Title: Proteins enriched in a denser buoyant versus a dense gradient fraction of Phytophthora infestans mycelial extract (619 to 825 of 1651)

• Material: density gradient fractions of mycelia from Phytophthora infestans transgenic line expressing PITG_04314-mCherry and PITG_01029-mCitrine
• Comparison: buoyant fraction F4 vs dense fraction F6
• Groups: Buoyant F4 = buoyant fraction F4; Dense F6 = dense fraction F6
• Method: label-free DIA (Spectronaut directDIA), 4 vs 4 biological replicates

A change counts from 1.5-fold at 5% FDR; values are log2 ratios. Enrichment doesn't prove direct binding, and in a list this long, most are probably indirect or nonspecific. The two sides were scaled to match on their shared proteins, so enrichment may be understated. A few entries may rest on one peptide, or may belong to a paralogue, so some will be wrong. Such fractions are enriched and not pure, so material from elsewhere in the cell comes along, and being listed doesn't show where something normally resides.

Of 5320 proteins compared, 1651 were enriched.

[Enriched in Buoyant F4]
{"gene": "PITG_16353", "name": "conserved hypothetical protein", "log2 fold change": "+3.9"}
{"gene": "PITG_12119", "name": "ATPase family AAA domain-containing protein 3A", "log2 fold change": "+3.9"}
{"gene": "PITG_03335", "name": "callose synthase, putative", "log2 fold change": "+3.9"}
{"gene": "PITG_14765", "name": "GPI ethanolamine phosphate transferase, putative", "log2 fold change": "+3.9"}
{"gene": "PITG_14910", "name": "conserved hypothetical protein", "log2 fold change": "+3.9"}
{"gene": "PITG_09307", "name": "conserved hypothetical protein", "log2 fold change": "+3.9"}
{"gene": "PITG_02198", "name": "homoserine kinase, putative", "log2 fold change": "+3.9"}
{"gene": "PITG_03411", "name": "lysosomal beta glucosidase, putative", "log2 fold change": "+3.9"}
{"gene": "PITG_01960", "name": "conserved hypothetical protein", "log2 fold change": "+3.9"}
{"gene": "PITG_16808", "name": "ATP-binding Cassette (ABC) Superfamily", "log2 fold change": "+3.9"}
{"gene": "PITG_06664", "name": "conserved hypothetical protein", "log2 fold change": "+3.9"}
{"gene": "PITG_00688", "name": "cytochrome oxidase assembly protein, putative", "log2 fold change": "+3.9"}
{"gene": "PITG_02980", "name": "conserved hypothetical protein", "log2 fold change": "+3.9"}
{"gene": "PITG_20907", "name": "cobalamin synthesis protein, putative", "log2 fold change": "+3.9"}
{"gene": "PITG_10134", "name": "signal peptide peptidase-like, aspartyl protease family A22B, putative", "log2 fold change": "+3.9"}
{"gene": "PITG_08184", "name": "phosphatidylinositide phosphatase SAC1-like protein", "log2 fold change": "+3.9"}
{"gene": "PITG_04868", "name": "ADP/ATP translocase, putative", "log2 fold change": "+3.9"}
{"gene": "PITG_11971", "name": "conserved hypothetical protein", "log2 fold change": "+3.9"}
{"gene": "PITG_20866", "name": "beta-glucan synthesis-associated protein", "log2 fold change": "+3.9"}
{"gene": "PITG_08964", "name": "Mitochondrial Carrier (MC) Family", "log2 fold change": "+3.9"}
{"gene": "PITG_20344", "name": "conserved hypothetical protein", "log2 fold change": "+3.9"}
{"gene": "PITG_00565", "name": "conserved hypothetical protein", "log2 fold change": "+3.9"}
{"gene": "PITG_16912", "name": "ATP-binding Cassette (ABC) Superfamily", "log2 fold change": "+3.9"}
{"gene": "PITG_00074", "name": "conserved hypothetical protein", "log2 fold change": "+3.9"}
{"gene": "PITG_17503", "name": "conserved hypothetical protein", "log2 fold change": "+3.9"}
{"gene": "PITG_12343", "name": "conserved hypothetical protein", "log2 fold change": "+3.9"}
{"gene": "PITG_02467", "name": "translocation protein SEC63", "log2 fold change": "+3.9"}
{"gene": "PITG_18107", "name": "Der1-like family, putative", "log2 fold change": "+3.9"}
{"gene": "PITG_09597", "name": "conserved hypothetical protein", "log2 fold change": "+3.9"}
{"gene": "PITG_02285", "name": "conserved hypothetical protein", "log2 fold change": "+3.9"}
{"gene": "PITG_17384", "name": "conserved hypothetical protein", "log2 fold change": "+3.9"}
{"gene": "PITG_15641", "name": "conserved hypothetical protein", "log2 fold change": "+3.9"}
{"gene": "PITG_09890", "name": "alternative oxidase, mitochondrial precursor", "log2 fold change": "+3.9"}
{"gene": "PITG_12677", "name": "conserved hypothetical protein", "log2 fold change": "+3.9"}
{"gene": "PITG_06478", "name": "secreted RxLR effector peptide protein, putative", "log2 fold change": "+3.9"}
{"gene": "PITG_20211", "name": "phosphatidylinositol N-acetylglucosaminyltransferase subunit C, putative", "log2 fold change": "+3.8"}
{"gene": "PITG_02842", "name": "CDP-alcohol phosphatidyltransferase, putative", "log2 fold change": "+3.8"}
{"gene": "PITG_17071", "name": "malonyl-CoA decarboxylase (MCD), putative", "log2 fold change": "+3.8"}
{"gene": "PITG_00997", "name": "conserved hypothetical protein", "log2 fold change": "+3.8"}
{"gene": "PITG_13403", "name": "sphingolipid delta(4)-desaturase DES1-like protein", "log2 fold change": "+3.8"}
{"gene": "PITG_02532", "name": "Ca2 :Cation Antiporter (CaCA) Family", "log2 fold change": "+3.8"}
{"gene": "PITG_14014", "name": "ATP-binding Cassette (ABC) Superfamily", "log2 fold change": "+3.8"}
{"gene": "PITG_23204", "name": "ubiquitin-activating enzyme (E1), putative", "log2 fold change": "+3.8"}
{"gene": "PITG_11291", "name": "conserved hypothetical protein", "log2 fold change": "+3.8"}
{"gene": "PITG_14131", "name": "conserved hypothetical protein", "log2 fold change": "+3.8"}
{"gene": "PITG_14141", "name": "1,3-beta-glucanosyltransferase, putative", "log2 fold change": "+3.8"}
{"gene": "PITG_16065", "name": "conserved hypothetical protein", "log2 fold change": "+3.8"}
{"gene": "PITG_03589", "name": "conserved hypothetical protein", "log2 fold change": "+3.8"}
{"gene": "PITG_03339", "name": "conserved hypothetical protein", "log2 fold change": "+3.8"}
{"gene": "PITG_15892", "name": "calcium/calmodulin dependent protein kinase, putative", "log2 fold change": "+3.8"}
{"gene": "PITG_11603", "name": "peptidyl-prolyl cis-trans isomerase CYP19-4 precursor", "log2 fold change": "+3.8"}
{"gene": "PITG_06710", "name": "conserved hypothetical protein", "log2 fold change": "+3.8"}
{"gene": "PITG_07249", "name": "conserved hypothetical protein", "log2 fold change": "+3.8"}
{"gene": "PITG_05151", "name": "Amino Acid/Auxin Permease (AAAP) Family", "log2 fold change": "+3.8"}
{"gene": "PITG_12148", "name": "conserved hypothetical protein", "log2 fold change": "+3.8"}
{"gene": "PITG_14108", "name": "conserved hypothetical protein", "log2 fold change": "+3.8"}
{"gene": "PITG_13128", "name": "7-dehydrocholesterol reductase", "log2 fold change": "+3.8"}
{"gene": "PITG_00693", "name": "plasma membrane H+-ATPase, putative", "log2 fold change": "+3.8"}
{"gene": "PITG_09680", "name": "conserved hypothetical protein", "log2 fold change": "+3.8"}
{"gene": "PITG_10369", "name": "Mitochondrial Protein Translocase (MPT) Family", "log2 fold change": "+3.8"}
{"gene": "PITG_07011", "name": "conserved hypothetical protein", "log2 fold change": "+3.8"}
{"gene": "PITG_14970", "name": "protein kinase, putative", "log2 fold change": "+3.8"}
{"gene": "PITG_02283", "name": "conserved hypothetical protein", "log2 fold change": "+3.8"}
{"gene": "PITG_17239", "name": "calcineurin-like phosphoesterase, putative", "log2 fold change": "+3.8"}
{"gene": "PITG_02305", "name": "conserved hypothetical protein", "log2 fold change": "+3.8"}
{"gene": "PITG_17921", "name": "P-type ATPase (P-ATPase) Superfamily", "log2 fold change": "+3.8"}
{"gene": "PITG_01223", "name": "conserved hypothetical protein", "log2 fold change": "+3.8"}
{"gene": "PITG_08566", "name": "conserved hypothetical protein", "log2 fold change": "+3.8"}
{"gene": "PITG_08342", "name": "conserved hypothetical protein", "log2 fold change": "+3.8"}
{"gene": "PITG_12836", "name": "UDP-N-acetylglucosamine transferase subunit ALG14", "log2 fold change": "+3.8"}
{"gene": "PITG_04638", "name": "conserved hypothetical protein", "log2 fold change": "+3.8"}
{"gene": "PITG_07039", "name": "N(4)-(Beta-N-acetylglucosaminyl)-L-asparaginase, putative", "log2 fold change": "+3.8"}
{"gene": "PITG_07699", "name": "cytochrome P450, putative", "log2 fold change": "+3.8"}
{"gene": "PITG_03342", "name": "sorting and assembly machinery component 50", "log2 fold change": "+3.8"}
{"gene": "PITG_13722", "name": "conserved hypothetical protein", "log2 fold change": "+3.8"}
{"gene": "PITG_06205", "name": "ATP-binding Cassette (ABC) Superfamily", "log2 fold change": "+3.8"}
{"gene": "PITG_10783", "name": "CorA Metal Ion Transporter (MIT) Family", "log2 fold change": "+3.8"}
{"gene": "PITG_14583", "name": "conserved hypothetical protein", "log2 fold change": "+3.8"}
{"gene": "PITG_18934", "name": "calreticulin precursor", "log2 fold change": "+3.8"}
{"gene": "PITG_10878", "name": "conserved hypothetical protein", "log2 fold change": "+3.8"}
{"gene": "PITG_08734", "name": "Chloride Channel (ClC) Family", "log2 fold change": "+3.8"}
{"gene": "PITG_00110", "name": "cytochrome c1 heme lyase, putative", "log2 fold change": "+3.8"}
{"gene": "PITG_17133", "name": "6,7-dimethyl-8-ribityllumazine synthase", "log2 fold change": "+3.8"}
{"gene": "PITG_14455", "name": "Cation Diffusion Facilitator (CDF) Family", "log2 fold change": "+3.8"}
{"gene": "PITG_11605", "name": "aldehyde dehydrogenase, putative", "log2 fold change": "+3.8"}
{"gene": "PITG_03038", "name": "Major Facilitator Superfamily (MFS)", "log2 fold change": "+3.8"}
{"gene": "PITG_00127", "name": "estradiol 17-beta-dehydrogenase, putative", "log2 fold change": "+3.8"}
{"gene": "PITG_10028", "name": "serine palmitoyltransferase, putative", "log2 fold change": "+3.8"}
{"gene": "PITG_09493", "name": "Mitochondrial Protein Translocase (MPT) Family", "log2 fold change": "+3.8"}
{"gene": "PITG_13661", "name": "conserved hypothetical protein", "log2 fold change": "+3.8"}
{"gene": "PITG_14398", "name": "vacuolar amino acid transporter, putative", "log2 fold change": "+3.8"}
{"gene": "PITG_02920", "name": "conserved hypothetical protein", "log2 fold change": "+3.8"}
{"gene": "PITG_15639", "name": "hypothetical protein", "log2 fold change": "+3.8"}
{"gene": "PITG_01604", "name": "serine palmitoyltransferase, putative", "log2 fold change": "+3.8"}
{"gene": "PITG_22764", "name": "cysteine synthase, putative", "log2 fold change": "+3.8"}
{"gene": "PITG_01070", "name": "conserved hypothetical protein", "log2 fold change": "+3.8"}
{"gene": "PITG_02347", "name": "conserved hypothetical protein", "log2 fold change": "+3.8"}
{"gene": "PITG_11451", "name": "conserved hypothetical protein", "log2 fold change": "+3.8"}
{"gene": "PITG_10850", "name": "hormone-sensitive lipase, putative", "log2 fold change": "+3.8"}
{"gene": "PITG_04824", "name": "conserved hypothetical protein", "log2 fold change": "+3.8"}
{"gene": "PITG_19111", "name": "conserved hypothetical protein", "log2 fold change": "+3.8"}
{"gene": "PITG_17512", "name": "calcium/calmodulin-dependent protein kinase, putative", "log2 fold change": "+3.8"}
{"gene": "PITG_06657", "name": "thioredoxin-like protein", "log2 fold change": "+3.8"}
{"gene": "PITG_13342", "name": "conserved hypothetical protein", "log2 fold change": "+3.8"}
{"gene": "PITG_00144", "name": "conserved hypothetical protein", "log2 fold change": "+3.8"}
{"gene": "PITG_10026", "name": "phosphatidate cytidylyltransferase, putative", "log2 fold change": "+3.8"}
{"gene": "PITG_00492", "name": "cytochrome c peroxidase, mitochondrial precursor", "log2 fold change": "+3.7"}
{"gene": "PITG_03633", "name": "tRNA wybutosine-synthesizing protein, putative", "log2 fold change": "+3.7"}
{"gene": "PITG_17965", "name": "conserved hypothetical protein", "log2 fold change": "+3.7"}
{"gene": "PITG_11993", "name": "glycoside hydrolase, putative", "log2 fold change": "+3.7"}
{"gene": "PITG_01447", "name": "serine protease family S10, putative", "log2 fold change": "+3.7"}
{"gene": "PITG_08393", "name": "conserved hypothetical protein", "log2 fold change": "+3.7"}
{"gene": "PITG_08332", "name": "conserved hypothetical protein", "log2 fold change": "+3.7"}
{"gene": "PITG_08002", "name": "glucosylceramidase, putative", "log2 fold change": "+3.7"}
{"gene": "PITG_21328", "name": "hypothetical protein", "log2 fold change": "+3.7"}
{"gene": "PITG_08195", "name": "conserved hypothetical protein", "log2 fold change": "+3.7"}
{"gene": "PITG_12852", "name": "conserved hypothetical protein", "log2 fold change": "+3.7"}
{"gene": "PITG_11474", "name": "conserved hypothetical protein", "log2 fold change": "+3.7"}
{"gene": "PITG_17430", "name": "conserved hypothetical protein", "log2 fold change": "+3.7"}
{"gene": "PITG_10145", "name": "conserved hypothetical protein", "log2 fold change": "+3.7"}
{"gene": "PITG_14641", "name": "glutathione peroxidase, putative", "log2 fold change": "+3.7"}
{"gene": "PITG_11232", "name": "conserved hypothetical protein", "log2 fold change": "+3.7"}
{"gene": "PITG_18053", "name": "dolichyl-diphosphooligosaccharide-protein glycosyltransferase subunit", "log2 fold change": "+3.7"}
{"gene": "PITG_05674", "name": "peroxisome assembly protein, putative", "log2 fold change": "+3.7"}
{"gene": "PITG_19557", "name": "putative dolichyl-diphosphooligosaccharide-protein glycosyltransferase 48kD subunit", "log2 fold change": "+3.7"}
{"gene": "PITG_09260", "name": "conserved hypothetical protein", "log2 fold change": "+3.7"}
{"gene": "PITG_03020", "name": "cysteine protease family C01A, putative", "log2 fold change": "+3.7"}
{"gene": "PITG_01930", "name": "conserved hypothetical protein", "log2 fold change": "+3.7"}
{"gene": "PITG_12181", "name": "GPI transamidase component, putative", "log2 fold change": "+3.7"}
{"gene": "PITG_06889", "name": "peptidase, putative", "log2 fold change": "+3.7"}
{"gene": "PITG_10838", "name": "dolichyl-P-Man:Man(7)GlcNAc(2)-PP-dolichyl- alpha-1,6-mannosyltransferase, putative", "log2 fold change": "+3.7"}
{"gene": "PITG_10711", "name": "PpiC-type peptidyl-prolyl cis-trans isomerase, putative", "log2 fold change": "+3.7"}
{"gene": "PITG_10674", "name": "CorA Metal Ion Transporter (MIT) Family", "log2 fold change": "+3.7"}
{"gene": "PITG_06325", "name": "conserved hypothetical protein", "log2 fold change": "+3.7"}
{"gene": "PITG_01679", "name": "conserved hypothetical protein", "log2 fold change": "+3.7"}
{"gene": "PITG_04262", "name": "cysteine protease family C59, putative", "log2 fold change": "+3.7"}
{"gene": "PITG_04067", "name": "conserved hypothetical protein", "log2 fold change": "+3.7"}
{"gene": "PITG_00274", "name": "ryanodine-inositol 1,4,5-triphosphate receptor Ca2 channel (RIR-CaC) family protein", "log2 fold change": "+3.7"}
{"gene": "PITG_11450", "name": "conserved hypothetical protein", "log2 fold change": "+3.7"}
{"gene": "PITG_06408", "name": "conserved hypothetical protein", "log2 fold change": "+3.7"}
{"gene": "PITG_04611", "name": "protein kinase", "log2 fold change": "+3.7"}
{"gene": "PITG_19730", "name": "2-acylglycerol O-acyltransferase, putative", "log2 fold change": "+3.7"}
{"gene": "PITG_07974", "name": "conserved hypothetical protein", "log2 fold change": "+3.7"}
{"gene": "PITG_02684", "name": "peptidyl-tRNA hydrolase, putative", "log2 fold change": "+3.7"}
{"gene": "PITG_02802", "name": "stomatin-like protein", "log2 fold change": "+3.7"}
{"gene": "PITG_02824", "name": "Sulfate Permease (SulP) Family", "log2 fold change": "+3.7"}
{"gene": "PITG_06131", "name": "conserved hypothetical protein", "log2 fold change": "+3.7"}
{"gene": "PITG_08411", "name": "conserved hypothetical protein", "log2 fold change": "+3.7"}
{"gene": "PITG_12833", "name": "conserved hypothetical protein", "log2 fold change": "+3.7"}
{"gene": "PITG_17005", "name": "conserved hypothetical protein", "log2 fold change": "+3.7"}
{"gene": "PITG_07164", "name": "serine protease family S10, putative", "log2 fold change": "+3.7"}
{"gene": "PITG_06227", "name": "carbohydrate-binding protein, putative", "log2 fold change": "+3.7"}
{"gene": "PITG_12520", "name": "conserved hypothetical protein", "log2 fold change": "+3.7"}
{"gene": "PITG_21187", "name": "myoferlin-like protein", "log2 fold change": "+3.7"}
{"gene": "PITG_11729", "name": "conserved hypothetical protein", "log2 fold change": "+3.7"}
{"gene": "PITG_06896", "name": "proline iminopeptidase", "log2 fold change": "+3.7"}
{"gene": "PITG_11459", "name": "conserved hypothetical protein", "log2 fold change": "+3.7"}
{"gene": "PITG_01721", "name": "Drug/Metabolite Transporter (DMT) Superfamily", "log2 fold change": "+3.7"}
{"gene": "PITG_17023", "name": "phosphoglycerate/bisphosphoglycerate mutase", "log2 fold change": "+3.6"}
{"gene": "PITG_17262", "name": "ethanolamine-phosphate cytidylyltransferase, putative", "log2 fold change": "+3.6"}
{"gene": "PITG_18683", "name": "avrblb2 family secreted RxLR effector peptide, putative", "log2 fold change": "+3.6"}
{"gene": "PITG_07061", "name": "ubiquitin-conjugating enzyme E2, putative", "log2 fold change": "+3.6"}
{"gene": "PITG_21540", "name": "Resistance-Nodulation-Cell Division (RND) Superfamily", "log2 fold change": "+3.6"}
{"gene": "PITG_17490", "name": "Mitochondrial Carrier (MC) Family", "log2 fold change": "+3.6"}
{"gene": "PITG_06767", "name": "Gpr7 transmembrane protein", "log2 fold change": "+3.6"}
{"gene": "PITG_17593", "name": "conserved hypothetical protein", "log2 fold change": "+3.6"}
{"gene": "PITG_04895", "name": "conserved hypothetical protein", "log2 fold change": "+3.6"}
{"gene": "PITG_15866", "name": "conserved hypothetical protein", "log2 fold change": "+3.6"}
{"gene": "PITG_10616", "name": "endoplasmic reticulum-Golgi intermediate compartment protein, putative", "log2 fold change": "+3.6"}
{"gene": "PITG_19282", "name": "conserved hypothetical protein", "log2 fold change": "+3.6"}
{"gene": "PITG_00841", "name": "conserved hypothetical protein", "log2 fold change": "+3.6"}
{"gene": "PITG_03425", "name": "glycoside hydrolase, putative", "log2 fold change": "+3.6"}
{"gene": "PITG_15228", "name": "transmembrane protein, putative", "log2 fold change": "+3.6"}
{"gene": "PITG_06673", "name": "Major Facilitator Superfamily (MFS)", "log2 fold change": "+3.6"}
{"gene": "PITG_12478", "name": "conserved hypothetical protein", "log2 fold change": "+3.6"}
{"gene": "PITG_03002", "name": "patatin-like phospholipase, putative", "log2 fold change": "+3.6"}
{"gene": "PITG_16963", "name": "transglutaminase elicitor M81C", "log2 fold change": "+3.6"}
{"gene": "PITG_04380", "name": "hypothetical protein", "log2 fold change": "+3.6"}
{"gene": "PITG_01429", "name": "serine protease family S33, putative", "log2 fold change": "+3.6"}
{"gene": "PITG_09722", "name": "thioredoxin H-type", "log2 fold change": "+3.6"}
{"gene": "PITG_06631", "name": "conserved hypothetical protein", "log2 fold change": "+3.6"}
{"gene": "PITG_14943", "name": "conserved hypothetical protein", "log2 fold change": "+3.6"}
{"gene": "PITG_00203", "name": "mitochondrial-processing peptidase subunit beta", "log2 fold change": "+3.6"}
{"gene": "PITG_05537", "name": "copper-transporting ATPase, putative", "log2 fold change": "+3.6"}
{"gene": "PITG_09872", "name": "cell 5A endo-1,4-betaglucanase", "log2 fold change": "+3.6"}
{"gene": "PITG_12881", "name": "dolichyl-diphosphooligosaccharide-protein glycosyltransferase subunit, putative", "log2 fold change": "+3.6"}
{"gene": "PITG_14483", "name": "conserved hypothetical protein", "log2 fold change": "+3.6"}
{"gene": "PITG_22391", "name": "sodium transport ATPase, putative", "log2 fold change": "+3.6"}
{"gene": "PITG_15961", "name": "conserved hypothetical protein", "log2 fold change": "+3.6"}
{"gene": "PITG_09441", "name": "Mitochondrial Protein Translocase (MPT) Family", "log2 fold change": "+3.6"}
{"gene": "PITG_21458", "name": "conserved hypothetical protein", "log2 fold change": "+3.6"}
{"gene": "PITG_16067", "name": "conserved hypothetical protein", "log2 fold change": "+3.6"}
{"gene": "PITG_09512", "name": "prohibitin-2", "log2 fold change": "+3.6"}
{"gene": "PITG_17637", "name": "Type II (General) Secretory Pathway (IISP) Family", "log2 fold change": "+3.6"}
{"gene": "PITG_08408", "name": "conserved hypothetical protein", "log2 fold change": "+3.6"}
{"gene": "PITG_04333", "name": "3-oxo-5-alpha-steroid 4-dehydrogenase, putative", "log2 fold change": "+3.6"}
{"gene": "PITG_14945", "name": "conserved hypothetical protein", "log2 fold change": "+3.6"}
{"gene": "PITG_12834", "name": "conserved hypothetical protein", "log2 fold change": "+3.6"}
{"gene": "PITG_02483", "name": "3-ketodihydrosphingosine reductase, putative", "log2 fold change": "+3.6"}
{"gene": "PITG_02416", "name": "conserved hypothetical protein", "log2 fold change": "+3.6"}
{"gene": "PITG_06357", "name": "transmembrane protein, putative", "log2 fold change": "+3.6"}
{"gene": "PITG_11563", "name": "conserved hypothetical protein", "log2 fold change": "+3.6"}
{"gene": "PITG_02697", "name": "ATP-binding Cassette (ABC) Superfamily", "log2 fold change": "+3.6"}
{"gene": "PITG_08016", "name": "vesicle-trafficking protein SEC22b, putative", "log2 fold change": "+3.6"}
{"gene": "PITG_11117", "name": "conserved hypothetical protein", "log2 fold change": "+3.5"}
{"gene": "PITG_12811", "name": "conserved hypothetical protein", "log2 fold change": "+3.5"}
{"gene": "PITG_16385", "name": "conserved hypothetical protein", "log2 fold change": "+3.5"}